Title: QDPR (Dihydropteridine reductase) in Homo sapiens (entries 1 to 258 of 1033)

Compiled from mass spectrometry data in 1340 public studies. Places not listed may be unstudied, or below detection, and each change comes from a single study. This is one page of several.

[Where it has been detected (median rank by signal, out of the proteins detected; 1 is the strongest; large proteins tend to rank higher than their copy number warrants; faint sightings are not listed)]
brainstem  #51 of 4000 (1 study)
sensorimotor cortex  #70 of 3200 (1 study)
middle temporal gyrus  #89 of 3200 (1 study)
occipital cortex  #100 of 3800 (1 study)
white matter  #74 of 2000 (6 studies, 43 to 330)
kidney tubules  #120 of 5000 (1 study)
parietal cortex  #110 of 3700 (1 study)
medulla oblongata  #97 of 2900 (1 study)
frontal cortex  #120 of 3500 (6 studies, 62 to 240)
cerebellum  #130 of 3700 (5 studies, 93 to 200)
pancreatic β-like cell spheroids  #100 of 2400 (1 study)
cerebral cortex  #150 of 4600 (6 studies, 18 to 460)
hippocampus  #150 of 4100 (3 studies, 110 to 240)
amygdala  #98 of 1700 (1 study)
TT cells  #220 of 8100 (1 study)
neural retina  #69 of 810 (1 study)
primary hepatocytes  #170 of 4900 (3 studies, 41 to 190)
olfactory bulb  #140 of 3000 (2 studies, 120 to 160)
paraganglioma  #150 of 3500 (1 study)
dorsolateral prefrontal cortex  #140 of 2800 (1 study)
substantia nigra  #150 of 3200 (4 studies, 84 to 170)
pheochromocytoma cells  #160 of 3600 (1 study)
2-cell embryo  #220 of 6100 (1 study)
brain  #160 of 3200 (6 studies, 64 to 740)
motor cortex  #170 of 3000 (1 study)
dentate gyrus  #220 of 4900 (1 study)
germinal vesicle oocytes  #260 of 6000 (1 study)
prefrontal cortex  #150 of 1600 (3 studies, 55 to 270)
temporal lobe  #230 of 3800 (1 study)
pancreatic neuroendocrine neoplasm  #330 of 7000 (1 study)
hepatocytes  #240 of 3500 (7 studies, 130 to 440)
retina  #260 of 4100 (2 studies, 240 to 270)
blastocyst  #310 of 5800 (1 study)
premotor cortex  #260 of 3700 (1 study)
liver  #290 of 4700 (21 studies, middle half 260 to 400)
bile  #200 of 2000 (2 studies, 95 to 300)
stem cell-derived islets  #310 of 4700 (1 study)
UPMM3 cells  #260 of 3200 (1 study)
COR-L24 cells  #440 of 8500 (1 study)
UPMM2 cells  #260 of 3000 (1 study)
NBL-S cells  #300 of 3900 (1 study)
EBC-1 cells  #410 of 7100 (1 study)
SK-N-BE(2)-C cells  #340 of 4700 (1 study)
entorhinal cortex  #360 of 4800 (1 study)
glioblastoma tumor  #300 of 3100 (1 study)
BE(2)-C cells  #400 of 5400 (2 studies, 370 to 430)
adipocytes  #340 of 3700 (2 studies, 240 to 440)
lens  #170 of 880 (2 studies, 130 to 200)
kidney cortex  #390 of 4600 (2 studies, 220 to 560)
visceral adipose tissue  #270 of 2300 (3 studies, 240 to 1200)
kidney tubulointerstitium  #490 of 6800 (1 study)
Purkinje cells  #350 of 3400 (1 study)
oocytes  #270 of 1900 (1 study)
soleus muscle  #420 of 4700 (2 studies, 320 to 530)
meninges  #310 of 2400 (1 study)
high-grade glioma  #370 of 3500 (2 studies, 260 to 480)
SU-DIPGXIII cells  #330 of 2600 (1 study)
left atrium  #480 of 5300 (1 study)
cerebellar cortex  #260 of 1500 (1 study)
iPSC-derived midbrain dopaminergic neurons  #580 of 6800 (2 studies, 570 to 590)
dental pulp  #220 of 870 (1 study)
subcutaneous adipose tissue  #410 of 3100 (4 studies, 220 to 600)
stratum corneum  #440 of 3500 (1 study)
SK-MEL-28 cells  #620 of 7000 (2 studies, 580 to 670)
NB1 cells  #690 of 8300 (2 studies, 660 to 710)
left ventricle  #540 of 5000 (5 studies, 400 to 1400)
hepatocyte spheroids  #440 of 3200 (3 studies, 260 to 730)
adrenal gland  #620 of 6300 (3 studies, 340 to 1000)
melanoma  #670 of 7300 (3 studies, 370 to 750)
skeletal muscle fibers  #390 of 2400 (5 studies, 290 to 1300)
cortical plate  #410 of 2600 (1 study)
right atrium  #590 of 5200 (2 studies, 500 to 680)
right ventricle myocardium  #420 of 2600 (1 study)
temporal cortex  #580 of 4800 (2 studies, 330 to 830)
interventricular septum  #620 of 5400 (1 study)
KM12C cells  #690 of 6800 (1 study)
pancreatic islets  #580 of 4700 (3 studies, 210 to 1900)
skeletal muscle  #390 of 2100 (17 studies, middle half 310 to 510)
kidney  #450 of 2700 (10 studies, middle half 300 to 570)
brain parenchyma  #210 of 570 (1 study)
left ventricle myocardium  #450 of 2700 (3 studies, 350 to 580)
glomeruli  #390 of 1900 (3 studies, 73 to 770)
SK-MEL-2 cells  #720 of 6600 (1 study)
induced neurons  #700 of 5900 (5 studies, 300 to 1300)
rectal cancer  #580 of 4000 (1 study)
tubulointerstitium  #330 of 1300 (1 study)
choroid plexus organoids  #730 of 6300 (1 study)
hepatic progenitor cells  #550 of 3400 (1 study)
adrenal medulla  #470 of 2400 (1 study)
LGG275 astrocytoma cells  #700 of 5300 (1 study)
medulloblastoma tumor  #870 of 8300 (1 study)
SK-N-BE(2) cells  #780 of 6600 (2 studies, 510 to 1000)
limbal epithelial stem cells  #620 of 4100 (1 study)
92-1 cells  #530 of 2900 (1 study)
microglia  #830 of 7200 (1 study)
lung alveoli  #400 of 1700 (1 study)
medulloblastoma  #870 of 7700 (2 studies, 840 to 900)
heart left ventricle  #550 of 3100 (5 studies, 430 to 900)
left atrial appendage  #470 of 2200 (1 study)
iPSC-derived midbrain progenitor cells  #820 of 6700 (1 study)
heart  #530 of 2800 (5 studies, 180 to 2500)
type 2 skeletal muscle fibers  #440 of 1900 (1 study)
peripheral blood leukocytes  #650 of 4100 (1 study)
iPSC-derived dopaminergic neurons  #980 of 8800 (1 study)
imBMEP-A cells  #620 of 3500 (1 study)
differentiated neurons  #600 of 3200 (1 study)
Huh-7 Lunet cells  #550 of 2700 (1 study)
spinal cord  #310 of 820 (1 study)
mammary xenograft tumor (Homo sapiens with Mus musculus)  #970 of 8100 (1 study)
SW1990 cells  #910 of 7000 (1 study)
exocrine pancreas  #840 of 5800 (2 studies, 620 to 1100)
stem cell-derived cardiomyocyte aggregates  #700 of 4000 (1 study)
red blood cells  #320 of 800 (4 studies, 300 to 380)
HepAD38 cells  #740 of 4400 (1 study)
cerebral organoids  #850 of 5700 (8 studies, middle half 700 to 1400)
thoracic aorta  #930 of 6800 (1 study)
NLF cells  #680 of 3600 (1 study)
cultured adipocytes  #900 of 6000 (1 study)
HepaRG cells  #550 of 2200 (3 studies, 480 to 610)
brain capillary  #230 of 390 (1 study)
myocardium  #630 of 2800 (1 study)
type 1 skeletal muscle fibers  #510 of 1900 (1 study)
OMM2.5 cells  #680 of 3400 (1 study)
articular chondrocytes  #1000 of 7200 (1 study)
liver metastasis  #1000 of 7000 (1 study)
melanoma tumor  #620 of 2700 (1 study)
anterior lens capsule  #880 of 5500 (1 study)
AGS cells  #870 of 5300 (3 studies, 840 to 1500)
KM12SM cells  #980 of 6700 (1 study)
dorsal subventricular zone  #340 of 770 (1 study)
infected red blood cells (Plasmodium falciparum with Homo sapiens)  #530 of 1900 (1 study)
AML cells  #940 of 6000 (3 studies, 680 to 1900)
MEG-01 cells  #1100 of 7300 (2 studies, 660 to 1400)
patient-derived tumoroids  #1000 of 6600 (1 study)
skeletal muscle myotubes  #730 of 3400 (2 studies, 610 to 840)
WM239A cells  #1100 of 7200 (1 study)
aortic valve  #770 of 3800 (1 study)
cerebrospinal fluid  #370 of 890 (20 studies, middle half 320 to 480)
UPMD2 cells  #700 of 3200 (1 study)
gingival crevicular fluid  #370 of 880 (1 study)
mature scar  #470 of 1400 (1 study)
renal proximal tubular epithelial cells  #1100 of 7500 (1 study)
jejunal enterocytes  #1000 of 6200 (1 study)
OPM-2 cells  #1200 of 8100 (1 study)
LP-1 cells  #1200 of 8100 (1 study)
glomerulus  #560 of 1800 (4 studies, 300 to 700)
iris  #680 of 2800 (1 study)
breast  #660 of 2600 (5 studies, 570 to 1300)
lung adenocarcinoma cells  #1100 of 7100 (2 studies, 850 to 1300)
subplate  #380 of 830 (1 study)
HepG2 cells  #1000 of 6000 (20 studies, middle half 710 to 1300)
semen  #470 of 1300 (2 studies, 440 to 500)
renal proximal tubular epithelial cells (Homo sapiens with BK polyomavirus)  #1100 of 7500 (1 study)
retinal pigment epithelium  #1100 of 7100 (1 study)
bone marrow stromal stem cells  #800 of 3700 (1 study)
pancreas  #790 of 3600 (6 studies, 670 to 1100)
cortical organoids  #930 of 4900 (4 studies, 630 to 1100)
skin tumor  #1100 of 6500 (1 study)
IMR-32 cells  #760 of 3200 (1 study)
gingival fibroblasts (Homo sapiens with Human alphaherpesvirus 1)  #970 of 5200 (1 study)
IMR-90 cells  #1200 of 7500 (1 study)
SW620 cells  #960 of 5000 (6 studies, 680 to 1700)
CHME3 cells  #830 of 3800 (1 study)
temporal artery  #880 of 4200 (1 study)
iPSC-derived astrocytes  #1100 of 6800 (4 studies, 770 to 1400)
Merkel cell carcinoma xenograft tumor (Homo sapiens with Mus musculus)  #1400 of 11000 (1 study)
induced hepatocytes  #1000 of 5900 (1 study)
CD34+ hematopoietic stem/progenitor cells  #1100 of 7000 (1 study)
SW1463 cells  #1300 of 8600 (1 study)
cerebral arteries  #290 of 430 (1 study)
differentiated SH-SY5Y cells  #510 of 1300 (1 study)
neural stem cell spheroids  #720 of 2600 (1 study)
iPSC-derived retinal pigment epithelium  #1200 of 7600 (1 study)
KURAMOCHI cells  #1000 of 5100 (1 study)
urothelial cells  #1200 of 7500 (1 study)
Panc 10.05 cells  #1000 of 5500 (1 study)
ventricular zone  #710 of 2600 (1 study)
olfactory mucosa  #810 of 3300 (1 study)
hepatocyte-like cells  #810 of 3300 (1 study)
BT-474 cells  #1100 of 5800 (4 studies, 890 to 1300)
jejunal mucosa  #1100 of 6400 (1 study)
iPSC-derived neurons  #1200 of 6800 (6 studies, 590 to 2000)
cardiac organoids  #1000 of 5200 (2 studies, 920 to 1100)
Caco-2 cells  #990 of 4900 (6 studies, 490 to 2000)
small intestine epithelium  #430 of 890 (1 study)
urothelial cells (Homo sapiens with BK polyomavirus)  #1300 of 7500 (1 study)
occipital artery  #940 of 4200 (1 study)
seminal vesicle  #620 of 1800 (1 study)
olfactory neuroepithelial cells  #790 of 2900 (1 study)
patient-derived glioblastoma cells  #940 of 4100 (1 study)
SH-SY5Y cells  #1200 of 7100 (15 studies, middle half 1100 to 1700)
differentiated neural progenitor cells  #1100 of 5900 (1 study)
hESC-derived organoids  #1300 of 7200 (1 study)
colorectal cancer organoids  #1200 of 6200 (3 studies, 1000 to 2400)
right atrial appendage  #930 of 3900 (1 study)
Huh7 cells  #1300 of 7300 (10 studies, middle half 1100 to 2100)
SK-N-BE(2) cells (Homo sapiens with Human alphaherpesvirus 3)  #1100 of 5600 (1 study)
bone marrow plasma cells  #1100 of 4900 (2 studies, 700 to 1400)
memory T cells  #1100 of 5500 (1 study)
lung endothelial cells  #1400 of 8500 (1 study)
CD8+ CAR-T cells  #1200 of 6400 (1 study)
thyroid gland  #960 of 4000 (3 studies, 450 to 1400)
ovary  #920 of 3600 (2 studies, 720 to 1100)
CHLA-266 cells  #800 of 2700 (1 study)
striatum  #450 of 840 (1 study)
seminal plasma  #430 of 780 (1 study)
cultured breast cell line  #1300 of 6900 (1 study)
HMy2.C1R cells  #1400 of 7700 (1 study)
naive T cells  #1100 of 5400 (1 study)
cortical neurons  #720 of 2200 (1 study)
epiretinal membrane  #530 of 1200 (1 study)
lateral ganglionic eminence  #440 of 770 (1 study)
LS180 cells  #1600 of 11000 (1 study)
Huh7 cells (Homo sapiens with Severe acute respiratory syndrome coronavirus 2)  #1200 of 5900 (2 studies, 1100 to 1300)
HBEC3-KT cells  #1100 of 4600 (1 study)
hematopoietic stem cells  #940 of 3500 (1 study)
neuroepithelial stem cells  #900 of 3200 (1 study)
brain endothelial cells  #1500 of 8500 (1 study)
alveoli  #600 of 1400 (1 study)
intestinal organoid monolayers (Homo sapiens with microbial community)  #1300 of 6300 (1 study)
iPSC-derived microglia  #1100 of 4800 (4 studies, 640 to 2300)
kidney organoids  #1000 of 3800 (2 studies, 680 to 1300)
WaGa cells (Homo sapiens with Merkel cell polyomavirus)  #1000 of 4200 (1 study)
inner limiting membrane  #420 of 670 (1 study)
A375 cells  #1200 of 5800 (13 studies, middle half 750 to 1500)
kidney endothelial cells  #1500 of 8500 (1 study)
liver endothelial cells  #1500 of 8400 (1 study)
lung  #1000 of 4000 (8 studies, middle half 820 to 1100)
midbrain organoids  #1100 of 4400 (2 studies, 940 to 1200)
SK-MEL-147 cells  #1500 of 8000 (1 study)
thyroid  #740 of 2000 (2 studies, 680 to 790)
HL-60 cells  #1200 of 5400 (5 studies, 930 to 2700)
K029A cells  #1300 of 6600 (1 study)
iPSC-derived neural stem cells (Homo sapiens with Zika virus)  #640 of 1500 (1 study)
brainstem organoids  #900 of 3000 (1 study)
RD cells  #1500 of 7700 (2 studies, 1000 to 1900)
metastatic pancreatic ductal adenocarcinoma tumor  #1400 of 7000 (1 study)
Hs68 cells  #560 of 1200 (1 study)
SW480 cells  #1300 of 6500 (9 studies, middle half 1200 to 1800)
endometrium  #1000 of 4000 (1 study)
HK-2 cells  #1100 of 4600 (2 studies, 830 to 1400)
neural progenitor cells  #1000 of 4000 (6 studies, 950 to 1500)
SNU-475 cells  #540 of 1000 (1 study)
femoral artery  #1000 of 3600 (1 study)
blood outgrowth endothelial cells  #1500 of 8300 (1 study)
trigeminal ganglion  #800 of 2300 (1 study)
reticulocytes  #580 of 1200 (1 study)
sweat  #510 of 920 (2 studies, 500 to 520)
iPSC-derived neural stem cells  #650 of 1500 (1 study)
Huh7 cells (Homo sapiens with SARS coronavirus)  #1400 of 6500 (1 study)
glioblastoma  #1000 of 3400 (8 studies, middle half 400 to 2000)
293T cells  #1500 of 7600 (1 study)
cardiac endothelial cells  #1600 of 8400 (1 study)
pancreatic ductal adenocarcinoma xenograft (Homo sapiens with Mus musculus)  #900 of 2800 (1 study)
WM-266-4 cells  #850 of 2500 (1 study)
macrophages  #1100 of 3900 (1 study)
293T cells (Homo sapiens with Severe acute respiratory syndrome coronavirus 2)  #1500 of 7600 (1 study)
DU145 cells  #1400 of 6200 (2 studies, 1300 to 1400)